Title: Whole-cell proteome of Burkholderia thailandensis E264 grown in succinate medium (rows 1–257 of 1545)

Burkholderia thailandensis is a soil bacterium used as a safer model for the melioidosis agent Burkholderia pseudomallei. It coordinates group behaviours such as biofilm formation, motility and antibiotic production through acyl-homoserine lactone quorum sensing. Cultures were grown for 16 hours with shaking in a minimal succinate medium, and whole-cell proteins were extracted and identified by shotgun proteomics.

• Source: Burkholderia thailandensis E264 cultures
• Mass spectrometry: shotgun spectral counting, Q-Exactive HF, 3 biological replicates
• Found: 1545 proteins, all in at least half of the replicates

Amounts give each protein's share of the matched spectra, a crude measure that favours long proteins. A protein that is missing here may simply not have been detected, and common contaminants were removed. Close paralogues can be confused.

3-keto-5-aminohexanoate cleavage protein (WP_009896555.1): 42000 ppm; SDR family oxidoreductase (WP_009896834.1): 14000 ppm; non-ribosomal peptide synthetase (WP_009896836.1): 12000 ppm; DNA-directed RNA polymerase subunit beta' (rpoC): 11000 ppm; SDR family NAD(P)-dependent oxidoreductase (WP_009896833.1): 10000 ppm; aconitate hydratase AcnA (WP_009895807.1): 10000 ppm; non-ribosomal peptide synthetase (WP_011402345.1): 9300 ppm; chlorinating enzyme (WP_009896815.1): 8100 ppm; phosphoenolpyruvate synthase (WP_011402243.1): 7900 ppm; Chaperone protein DnaK (dnaK): 7300 ppm; 2-oxoglutarate dehydrogenase E1 component (WP_009891486.1): 6700 ppm.
ATP-dependent chaperone ClpB (WP_009890767.1): 6600 ppm; phasin family protein (WP_011402190.1): 6500 ppm; MBL fold metallo-hydrolase (WP_009896838.1): 6200 ppm; 30S ribosomal protein S1 (WP_004189285.1): 6100 ppm; AMP-binding protein (WP_009893824.1): 6000 ppm; SDR family NAD(P)-dependent oxidoreductase (WP_009891084.1): 5900 ppm; glutamate synthase subunit alpha (WP_009888489.1): 5800 ppm; OmpA family protein (WP_011402120.1): 5700 ppm; porin Omp38 [pseudomallei group] (WP_004540806.1): 5600 ppm; pyruvate dehydrogenase (acetyl-transferring), homodimeric type (WP_011402189.1): 5500 ppm; non-ribosomal peptide synthetase (WP_009891202.1): 5300 ppm.
elongation factor G (WP_009892620.1): 5200 ppm; hypothetical protein (WP_009893822.1): 4800 ppm; glutamate/aspartate ABC transporter substrate-binding protein (WP_009889082.1): 4700 ppm; phosphopantetheine-binding protein (WP_009896837.1): 4600 ppm; chaperonin GroEL (WP_009893838.1): 4600 ppm; NADP-dependent isocitrate dehydrogenase (WP_009892614.1): 4600 ppm; SDR family NAD(P)-dependent oxidoreductase (WP_009891079.1): 4600 ppm; Polyribonucleotide nucleotidyltransferase (pnp): 4500 ppm; Malate dehydrogenase 1 (mdh1): 4400 ppm; Alanine--tRNA ligase (alaS): 4100 ppm; Trigger factor (tig): 4000 ppm.
CoA transferase subunit A (WP_009891596.1): 3800 ppm; aldehyde dehydrogenase family protein (WP_009890897.1): 3800 ppm; acetyl-CoA C-acetyltransferase (WP_009890862.1): 3800 ppm; endopeptidase La (WP_009890611.1): 3800 ppm; succinate dehydrogenase flavoprotein subunit (WP_009895820.1): 3800 ppm; amino acid adenylation domain-containing protein (WP_080511515.1): 3700 ppm; dihydrolipoyl dehydrogenase (WP_009891480.1): 3600 ppm; Catalase-peroxidase (katG): 3600 ppm; phosphoribosylformylglycinamidine synthase (WP_009890631.1): 3500 ppm; transketolase (WP_009889028.1): 3400 ppm; Protein translocase subunit SecA (secA): 3400 ppm.
ribonucleoside-diphosphate reductase subunit alpha (WP_009888943.1): 3400 ppm; peptidase S1 (WP_011401037.1): 3300 ppm; citrate (Si)-synthase (WP_009895831.1): 3300 ppm; NADH-quinone oxidoreductase subunit NuoG (WP_009892167.1): 3300 ppm; PrkA family serine protein kinase (WP_009891294.1): 3200 ppm; M36 family metallopeptidase (WP_009898026.1): 3200 ppm; porin, partial (WP_009889760.1): 3200 ppm; Succinate--CoA ligase [ADP-forming] subunit beta (sucC): 3200 ppm; Chaperone protein HtpG (htpG): 3200 ppm; branched-chain amino acid ABC transporter substrate-binding protein (WP_009897507.1): 3200 ppm; beta-ketoacyl-ACP reductase (WP_009895425.1): 3100 ppm.
ATP-dependent Clp protease ATP-binding subunit ClpA (WP_009892610.1): 3100 ppm; hypothetical protein (WP_009897575.1): 3000 ppm; malate synthase A (WP_009890376.1): 3000 ppm; CoA transferase subunit B (WP_009891594.1): 3000 ppm; DNA-directed RNA polymerase subunit alpha (rpoA): 3000 ppm; M3 family metallopeptidase (WP_009890150.1): 2900 ppm; non-ribosomal peptide synthetase (WP_009891201.1): 2800 ppm; Aspartate--tRNA(Asp/Asn) ligase (aspS): 2800 ppm; non-ribosomal peptide synthetase (WP_011401192.1): 2800 ppm; DNA topoisomerase III (WP_009893647.1): 2800 ppm; acetate--CoA ligase (WP_009893941.1): 2700 ppm.
aminopeptidase N (WP_009889793.1): 2700 ppm; type I glyceraldehyde-3-phosphate dehydrogenase (WP_009889029.1): 2700 ppm; carbamoyl-phosphate synthase large subunit (WP_009891914.1): 2700 ppm; Small ribosomal subunit protein uS2 (rpsB): 2700 ppm; Ketol-acid reductoisomerase (NADP(+)) (ilvC): 2600 ppm; LysR family transcriptional regulator (WP_009889425.1): 2600 ppm; type I glutamate--ammonia ligase (WP_009890136.1): 2600 ppm; SDR family NAD(P)-dependent oxidoreductase (WP_009891082.1): 2600 ppm; 3-hydroxyacyl-CoA dehydrogenase/enoyl-CoA hydratase family protein (WP_009892930.1): 2500 ppm; 3-ketoacyl-ACP reductase (WP_009890864.1): 2500 ppm; Large ribosomal subunit protein uL2 (rplB): 2500 ppm.
acetolactate synthase 3 catalytic subunit (WP_009892211.1): 2500 ppm; cytochrome c oxidase subunit II (WP_011401767.1): 2500 ppm; S-adenosylmethionine synthase (metK): 2400 ppm; outer membrane protein assembly factor BamA (WP_080511498.1): 2400 ppm; 50S ribosomal protein L1 (WP_004185135.1): 2400 ppm; transcription termination factor Rho (WP_009890788.1): 2400 ppm; enoyl-CoA hydratase/isomerase family protein (WP_009890648.1): 2300 ppm; NAD(P)/FAD-dependent oxidoreductase (WP_009891072.1): 2300 ppm; aminotransferase class I/II-fold pyridoxal phosphate-dependent enzyme (WP_009894182.1): 2300 ppm; S41 family peptidase (WP_011401761.1): 2300 ppm; phosphoglycerate kinase (WP_009892777.1): 2300 ppm.
Enolase (eno): 2300 ppm; type VI secretion system contractile sheath large subunit (WP_009888594.1): 2300 ppm; ABC transporter substrate-binding protein (WP_009893476.1): 2300 ppm; TauD/TfdA family dioxygenase (WP_011401204.1): 2300 ppm; acetyl-CoA C-acetyltransferase (WP_009893278.1): 2200 ppm; NADP-dependent malic enzyme (WP_011401982.1): 2200 ppm; Elongation factor Ts (tsf): 2200 ppm; polyamine ABC transporter substrate-binding protein (WP_009890909.1): 2200 ppm; SurA N-terminal domain-containing protein (WP_009890620.1): 2100 ppm; Argininosuccinate synthase (argG): 2100 ppm; Rne/Rng family ribonuclease (WP_025404107.1): 2100 ppm.
50S ribosomal protein L4 (WP_004199276.1): 2100 ppm; glutamate synthase subunit beta (WP_009888490.1): 2100 ppm; dihydrolipoyl dehydrogenase (WP_009890156.1): 2100 ppm; Large ribosomal subunit protein uL3 (rplC): 2000 ppm; Small ribosomal subunit protein uS4 (rpsD): 2000 ppm; ATP-dependent zinc metalloprotease FtsH (WP_009891908.1): 2000 ppm; porin (WP_009897249.1): 2000 ppm; aspartate/tyrosine/aromatic aminotransferase (WP_009893969.1): 2000 ppm; porin (WP_009895890.1): 2000 ppm; hypothetical protein (WP_009893665.1): 2000 ppm; NADP-dependent malic enzyme (WP_009888220.1): 2000 ppm.
ATP-dependent Clp protease ATP-binding subunit ClpX (clpX): 2000 ppm; GNAT family N-acetyltransferase (WP_009893897.1): 2000 ppm; succinate--CoA ligase subunit alpha (WP_009892797.1): 1900 ppm; RNA-binding transcriptional accessory protein (WP_009890850.1): 1900 ppm; amino acid adenylation domain-containing protein (WP_009896819.1): 1900 ppm; IMP dehydrogenase (WP_009890488.1): 1900 ppm; cyclopropane-fatty-acyl-phospholipid synthase family protein (WP_009892696.1): 1900 ppm; Small ribosomal subunit protein uS5 (rpsE): 1900 ppm; 3-hydroxybutyrate dehydrogenase (WP_009893970.1): 1800 ppm; DUF2059 domain-containing protein (WP_009904400.1): 1800 ppm; CTP synthase (pyrG): 1800 ppm.
Serine hydroxymethyltransferase 1 (glyA1): 1800 ppm; type I polyketide synthase (WP_009896789.1): 1800 ppm; HU family DNA-binding protein (WP_011400993.1): 1800 ppm; Arginine--tRNA ligase (argS): 1800 ppm; hypothetical protein (WP_009890687.1): 1800 ppm; acetyl-CoA carboxylase biotin carboxylase subunit (WP_009888962.1): 1800 ppm; Glucose-6-phosphate isomerase (pgi): 1700 ppm; acyl-CoA dehydrogenase (WP_009889880.1): 1700 ppm; recombinase RecA (WP_009892802.1): 1700 ppm; Adenylosuccinate synthetase (purA): 1700 ppm; DUF1842 domain-containing protein (WP_009894166.1): 1700 ppm.
glutamine-hydrolyzing GMP synthase (WP_009890491.1): 1700 ppm; class I SAM-dependent methyltransferase (WP_009907668.1): 1700 ppm; D-alanyl-D-alanine carboxypeptidase (WP_009893218.1): 1700 ppm; valine--tRNA ligase (WP_009891643.1): 1700 ppm; carbohydrate kinase family protein (WP_009888955.1): 1700 ppm; phosphomannomutase/phosphoglucomutase (WP_009889606.1): 1700 ppm; Phenylalanine--tRNA ligase beta subunit (pheT): 1700 ppm; DegQ family serine endoprotease (WP_009890015.1): 1700 ppm; chromosome segregation protein SMC (WP_009890424.1): 1600 ppm; dihydrolipoyllysine-residue acetyltransferase (WP_009890155.1): 1600 ppm; fructose-bisphosphate aldolase class II (WP_004190157.1): 1600 ppm.
2-isopropylmalate synthase (WP_009892203.1): 1600 ppm; Proline--tRNA ligase (proS): 1600 ppm; transcription termination factor NusA (WP_009891501.1): 1600 ppm; aspartate kinase (WP_009890299.1): 1600 ppm; DNA gyrase subunit A (WP_009889832.1): 1500 ppm; hypothetical protein (WP_025370258.1): 1500 ppm; 3-deoxy-7-phosphoheptulonate synthase AroG (WP_009889232.1): 1500 ppm; phosphate ABC transporter substrate-binding protein PstS (WP_009891905.1): 1500 ppm; class I poly(R)-hydroxyalkanoic acid synthase (WP_009890861.1): 1500 ppm; gamma-glutamyltransferase (WP_009896652.1): 1500 ppm; peroxiredoxin (WP_004192241.1): 1500 ppm.
amino acid adenylation domain-containing protein (WP_009896793.1): 1500 ppm; Transaldolase (tal): 1500 ppm; branched-chain amino acid transaminase [pseudomallei group] (WP_009892780.1): 1500 ppm; Large ribosomal subunit protein uL6 (rplF): 1500 ppm; type VI secretion system tube protein Hcp (WP_009888595.1): 1500 ppm; condensation domain-containing protein (WP_009891073.1): 1400 ppm; 1-deoxy-D-xylulose-5-phosphate synthase (dxs): 1400 ppm; gamma-glutamyltransferase family protein (WP_025404068.1): 1400 ppm; co-chaperone GroES (WP_009889537.1): 1400 ppm; acetyl-CoA C-acyltransferase family protein (WP_009890873.1): 1400 ppm; cell division protein FtsZ (WP_004194380.1): 1400 ppm.
NADP-dependent succinate-semialdehyde dehydrogenase (WP_009894094.1): 1400 ppm; glycine--tRNA ligase subunit beta (WP_009892898.1): 1400 ppm; succinate dehydrogenase iron-sulfur subunit (WP_009895822.1): 1400 ppm; Large ribosomal subunit protein bL9 (rplI): 1400 ppm; sn-glycerol-3-phosphate ABC transporter substrate-binding protein UgpB (WP_009888483.1): 1400 ppm; phosphoenolpyruvate carboxykinase (GTP) (WP_009891965.1): 1400 ppm; methionine synthase (WP_009893255.1): 1400 ppm; PhoH family protein (WP_080511504.1): 1300 ppm; fumarate hydratase (WP_009893945.1): 1300 ppm; Large ribosomal subunit protein uL10 (rplJ): 1300 ppm; universal stress protein (WP_009897444.1): 1300 ppm.
type I restriction-modification system subunit M (WP_009891859.1): 1300 ppm; threonine synthase (WP_009890758.1): 1300 ppm; electron transfer flavoprotein-ubiquinone oxidoreductase (WP_009891608.1): 1300 ppm; excinuclease ABC subunit UvrA (WP_009893033.1): 1300 ppm; metalloprotease PmbA (WP_009889911.1): 1300 ppm; alpha/beta fold hydrolase (WP_009895308.1): 1300 ppm; 50S ribosomal protein L14 (WP_004197951.1): 1300 ppm; NADP-dependent phosphogluconate dehydrogenase (WP_009895764.1): 1300 ppm; fused uroporphyrinogen-III synthase HemD/membrane protein HemX (WP_009892460.1): 1200 ppm; ATP-dependent helicase (WP_011402067.1): 1200 ppm; translation elongation factor Tu, partial (WP_009888242.1): 1200 ppm.
ribonuclease R (WP_009891414.1): 1200 ppm; FAD/FMN-binding oxidoreductase (WP_009892948.1): 1200 ppm; Fructose-1,6-bisphosphatase class 1 (fbp): 1200 ppm; 2,3-bisphosphoglycerate-dependent phosphoglycerate mutase (gpmA): 1200 ppm; type VI secretion system contractile sheath large subunit (WP_009894729.1): 1200 ppm; Re/Si-specific NAD(P)(+) transhydrogenase subunit alpha (WP_009889159.1): 1200 ppm; 30S ribosomal protein S8 (WP_004185153.1): 1100 ppm; ABC transporter substrate-binding protein (WP_009890071.1): 1100 ppm; 50S ribosome-binding GTPase (WP_009892523.1): 1100 ppm; anthranilate synthase component I (WP_009888708.1): 1100 ppm; glutamine--tRNA ligase/YqeY domain fusion protein (WP_009891706.1): 1100 ppm.
efflux RND transporter outer membrane subunit OprB (WP_011401835.1): 1100 ppm; bifunctional UDP-4-keto-pentose/UDP-xylose synthase (WP_009890740.1): 1100 ppm; Malate dehydrogenase 2 (mdh2): 1100 ppm; hypothetical protein (WP_009891191.1): 1100 ppm; DUF1842 domain-containing protein (WP_009894167.1): 1100 ppm; arginine/lysine/ornithine decarboxylase (WP_009892476.1): 1100 ppm; SDR family NAD(P)-dependent oxidoreductase (WP_009892655.1): 1100 ppm; cell division protein FtsA (WP_004194020.1): 1100 ppm; aldehyde dehydrogenase family protein (WP_009896240.1): 1100 ppm; 30S ribosomal protein S7 (WP_004198359.1): 1100 ppm; type I polyketide synthase (WP_011402028.1): 1100 ppm.
50S ribosomal protein L18 (WP_004197946.1): 1100 ppm; MetQ/NlpA family ABC transporter substrate-binding protein (WP_009893132.1): 1100 ppm; FkbM family methyltransferase (WP_009889294.1): 1100 ppm; ABC transporter substrate-binding protein (WP_009894106.1): 1100 ppm; NO-inducible flavohemoprotein (WP_009889230.1): 1000 ppm; electron transfer flavoprotein subunit beta/FixA family protein (WP_004189750.1): 1000 ppm; DegQ family serine endoprotease (WP_011401833.1): 1000 ppm; hypothetical protein [pseudomallei group] (WP_011401129.1): 1000 ppm; CoA-acylating methylmalonate-semialdehyde dehydrogenase (WP_009897918.1): 1000 ppm; cytochrome c (WP_009892856.1): 1000 ppm; porin (WP_009893410.1): 1000 ppm.
50S ribosomal protein L13 (WP_004522094.1): 1000 ppm; UvrD-helicase domain-containing protein (WP_009891641.1): 1000 ppm; DNA polymerase I (WP_009895720.1): 1000 ppm; 50S ribosomal protein L25/general stress protein Ctc (WP_025369612.1): 1000 ppm; hypothetical protein [pseudomallei group] (WP_004534424.1): 1000 ppm; Bifunctional purine biosynthesis protein PurH (purH): 1000 ppm; OmpA family protein (WP_009892480.1): 990 ppm; peptidyl-prolyl cis-trans isomerase (WP_009890287.1): 990 ppm; efflux RND transporter permease BpeB (WP_009892746.1): 990 ppm; GTP-binding protein (WP_009893557.1): 980 ppm; histidinol dehydrogenase (WP_009888528.1): 980 ppm.
aspartate aminotransferase family protein (WP_009889622.1): 980 ppm; transposase (WP_009888488.1): 980 ppm; aspartate aminotransferase family protein (WP_009890122.1): 970 ppm; tetratricopeptide repeat protein (WP_011401785.1): 970 ppm; Large ribosomal subunit protein bL12 (rplL): 970 ppm; Adenylate kinase (adk): 960 ppm; 30S ribosomal protein S12 (WP_004521903.1): 960 ppm; DUF2875 family protein (WP_011400791.1): 960 ppm; acyl-CoA dehydrogenase oxidoreductase (WP_009892931.1): 960 ppm; 2-methylcitrate synthase (WP_009894172.1): 950 ppm; Large ribosomal subunit protein bL31B (rpmE2): 950 ppm.
non-specific DNA-binding protein DpsA (WP_006025329.1): 950 ppm; ABC transporter substrate-binding protein (WP_009893270.1): 940 ppm; type VI secretion system ATPase TssH (WP_009907099.1): 940 ppm; electron transfer flavoprotein subunit alpha/FixB family protein (WP_009889878.1): 940 ppm; ATP-dependent Clp endopeptidase proteolytic subunit ClpP (WP_006026149.1): 940 ppm; NADH-quinone oxidoreductase subunit D (nuoD): 940 ppm; universal stress protein (WP_009894573.1): 940 ppm; thioester reductase domain-containing protein (WP_009894051.1): 930 ppm; TonB-dependent siderophore receptor (WP_009896759.1): 930 ppm; ADP-glyceromanno-heptose 6-epimerase (WP_009889856.1): 930 ppm; enoyl-ACP reductase FabI (WP_009890347.1): 920 ppm.
thioredoxin-disulfide reductase (WP_009889703.1): 920 ppm; outer membrane protein assembly factor BamC (WP_009891532.1): 920 ppm; ATP-binding domain-containing protein [pseudomallei group] (WP_011401664.1): 920 ppm; lytic transglycosylase domain-containing protein (WP_009893457.1): 920 ppm.

Several of the most detected proteins are secondary-metabolism enzymes: a chlorinating enzyme, non-ribosomal peptide synthetases, SDR oxidoreductases and a phosphopantetheine-binding protein. This fits the quorum-sensing-controlled synthesis of chlorinated antibiotics such as bactobolin, which this strain produces at high cell density. Spectral counting favours large proteins, which partly explains why synthetases and RNA polymerase subunit beta' rank so high. Values are each protein's share of all assigned spectra, not absolute amounts.